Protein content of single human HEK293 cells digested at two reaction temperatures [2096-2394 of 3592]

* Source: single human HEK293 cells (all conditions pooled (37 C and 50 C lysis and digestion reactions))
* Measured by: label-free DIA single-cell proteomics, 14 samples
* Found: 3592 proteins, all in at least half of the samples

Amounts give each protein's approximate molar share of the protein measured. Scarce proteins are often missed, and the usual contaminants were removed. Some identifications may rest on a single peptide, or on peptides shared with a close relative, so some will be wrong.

gene	share (ppm)	detected in
RBBP5	29	9/14
MYO1B	29	7/14
PTPN2	29	10/14
RRP7A	28	14/14
GSK3A	28	8/14
DNAJC2	28	8/14
PITPNA	28	12/14
BCL10	28	13/14
FLII	28	9/14
TOE1	28	13/14
SF1	28	9/14
CDC27	28	9/14
ALDH4A1	28	12/14
ACO1	28	10/14
PRKRA	28	14/14
BUD31	28	12/14
HS1BP3	28	13/14
CMSS1	28	14/14
ZBTB10	28	13/14
UBE2H	28	14/14
NHLRC2	28	12/14
SNF8	28	14/14
NUP35	28	14/14
MECR	28	11/14
ACOT13	28	14/14
RANGRF	28	14/14
DPF2	28	14/14
EXOC7	28	13/14
MPP1	28	7/14
ERGIC3	28	10/14
LIN7B	27	14/14
TMEM254	27	13/14
HPF1	27	10/14
ZNF343	27	13/14
NOC4L	27	13/14
COMMD7	27	11/14
SYPL1	27	14/14
ISCA2	27	11/14
KIN	27	9/14
SNX1	27	9/14
CAPN2	27	12/14
DPH6	27	14/14
APOO	27	14/14
CHAC2	27	14/14
DHPS	27	10/14
COX20	27	10/14
ACAA1	27	13/14
DAP	27	12/14
RNF20	27	7/14
ATP13A1	27	12/14
QNG1	27	13/14
ADD3	27	10/14
RBM22	27	9/14
EIF2D	27	10/14
ATP6V1C1	27	9/14
TM9SF3	27	11/14
NDC1	27	10/14
NUP160	27	10/14
ASAH1	27	12/14
CDK4	27	14/14
CDC40	27	10/14
GOPC	27	8/14
MOGS	26	13/14
BABAM1	26	13/14
ORC3	26	9/14
ATG7	26	13/14
IMPACT	26	13/14
NSMCE4A	26	13/14
UCHL3	26	7/14
CCAR1	26	7/14
ACSL1	26	13/14
RPP38	26	12/14
CERT1	26	8/14
POLD3	26	8/14
THYN1	26	9/14
METTL13	26	14/14
CIP2A	26	12/14
PNISR	26	14/14
ZNF512	26	13/14
RLIG1	26	7/14
YARS2	26	12/14
KIF11	26	7/14
CC2D1A	26	11/14
TMED8	26	13/14
TFB1M	26	14/14
UQCRC1	26	7/14
SAMHD1	26	11/14
DRAP1	26	14/14
DDX51	26	11/14
TBC1D10B	26	13/14
ARFIP2	26	9/14
ARMT1	26	13/14
PATL1	26	14/14
CMAS	26	8/14
RAD21	26	9/14
SDF4	26	8/14
TKFC	26	10/14
BAZ1B	26	8/14
KTI12	26	11/14
DDRGK1	25	14/14
KAT7	25	13/14
NDRG1	25	11/14
CNOT9	25	14/14
FKBP8	25	8/14
GPD1L	25	13/14
MRPL10	25	13/14
NACC1	25	13/14
VAC14	25	11/14
DCP1A	25	9/14
MOV10	25	9/14
CLPTM1L	25	13/14
MAGED1	25	14/14
PUDP	25	12/14
PLGRKT	25	12/14
BCL7A	25	11/14
FHL2	25	14/14
SWAP70	25	9/14
THOC7	25	11/14
GCLC	25	14/14
IDH3G	25	14/14
CHEK2	25	12/14
PPP1R9B	25	10/14
SCRN3	25	14/14
EMC6	25	14/14
MCFD2	25	14/14
SLC30A1	25	14/14
SEPTIN8	25	14/14
TIMELESS	25	13/14
ARPIN	25	13/14
KIF2C	25	9/14
DCTN4	25	14/14
HPCAL1	25	13/14
AP2B1	25	14/14
PITRM1	25	7/14
SCFD1	25	7/14
NUMB	25	12/14
CRABP2	25	7/14
RABL6	25	11/14
UTP6	25	12/14
CTDNEP1	24	14/14
NRF1	24	14/14
PAWR	24	8/14
CBX8	24	13/14
MNAT1	24	13/14
SYS1	24	8/14
REEP4	24	14/14
HLA-B	24	10/14
LSG1	24	12/14
HSPB1	24	12/14
NUP210	24	9/14
BPNT1	24	9/14
ALKBH2	24	12/14
GTF3C2	24	14/14
SEPTIN6	24	10/14
GRIPAP1	24	13/14
PRP4K	24	10/14
NSMCE3	24	14/14
SLC25A33	24	12/14
SSR3	24	10/14
ARHGEF2	24	12/14
MRPS17	24	12/14
NELFB	24	14/14
AP1S1	24	12/14
CBX2	24	9/14
NIBAN2	24	9/14
BSDC1	24	14/14
NOTCH2	24	12/14
CSNK1A1	24	9/14
METTL3	24	12/14
FKBP14	24	11/14
SMARCD2	24	14/14
BCAT1	24	14/14
CDC45	24	12/14
SYMPK	24	10/14
SENP3	23	14/14
GMEB1	23	14/14
SAP30	23	13/14
CCDC137	23	12/14
GOLM1	23	7/14
CHID1	23	13/14
BID	23	8/14
CAAP1	23	14/14
PELO	23	9/14
PEPD	23	11/14
FKBP9	23	13/14
ATP6AP2	23	9/14
TUSC2	23	13/14
GOLIM4	23	9/14
ESS2	23	10/14
EMC1	23	7/14
XPO4	23	10/14
HAGH	23	13/14
MMUT	23	9/14
MRPS11	23	13/14
IVNS1ABP	23	14/14
MIER1	23	13/14
NUDT9	23	11/14
EIPR1	23	14/14
GTF2F1	23	8/14
MED21	23	13/14
TGS1	23	14/14
CAMK1	23	11/14
GNAO1	22	13/14
POLR3F	22	11/14
CDC23	22	12/14
EXOC3	22	13/14
COX15	22	14/14
ZWINT	22	12/14
CWF19L1	22	11/14
MRPL9	22	12/14
MRPL23	22	10/14
ATXN3	22	13/14
L2HGDH	22	14/14
TRAPPC13	22	13/14
GEMIN7	22	12/14
SNX17	22	13/14
MRPS9	22	9/14
OTULIN	22	14/14
L1RE1	22	12/14
FERMT2	22	13/14
STAG2	22	10/14
RNF113A	22	13/14
SPRYD7	22	12/14
ELOVL1	22	14/14
GPT2	22	14/14
SCAF4	22	13/14
WASL	22	13/14
LRRFIP1	22	8/14
TNKS1BP1	22	13/14
SLC27A4	22	10/14
GON7	22	12/14
APOD	22	10/14
TNPO2	22	11/14
CHAF1A	22	12/14
RNF138	22	14/14
ALDH16A1	22	14/14
NFATC2IP	22	14/14
HDAC1	22	8/14
WDR74	22	11/14
TST	22	13/14
SNX4	22	13/14
PEX5	22	11/14
SURF1	22	12/14
NECAP2	22	14/14
ACTR10	21	14/14
CIAO2B	21	12/14
TMED1	21	14/14
AMZ2	21	14/14
SFSWAP	21	14/14
CENPS	21	11/14
ENDOG	21	10/14
GSR	21	14/14
CDK7	21	13/14
MAPKAPK2	21	14/14
MRPL27	21	10/14
ANXA1	21	8/14
CWC22	21	11/14
EMC3	21	13/14
TCP11L2	21	13/14
TRABD	21	14/14
NAA20	21	14/14
KIF1B	21	10/14
PC	21	12/14
SUCO	21	14/14
PREPL	21	9/14
PAK1	21	7/14
GEMIN4	21	10/14
CASP3	21	13/14
KIF1A	21	12/14
CMBL	21	11/14
GLTP	21	13/14
DBT	21	7/14
BICD2	21	12/14
EI24	21	13/14
HNRNPLL	21	12/14
B4GALT1	21	14/14
URB2	21	12/14
MICU1	21	14/14
CTSB	21	12/14
LIMD1	21	13/14
BAG4	21	13/14
TEX2	21	14/14
GOLGA5	21	10/14
SDHD	21	8/14
NADK2	21	14/14
LEO1	20	14/14
RPS26	20	10/14
REEP6	20	14/14
WDR55	20	13/14
SUDS3	20	12/14
PWP2	20	7/14
UBE2O	20	8/14
PAK4	20	11/14
GALT	20	11/14
ZNF428	20	13/14
PTK7	20	8/14
STRN4	20	14/14
FIS1	20	12/14
CDK5	20	14/14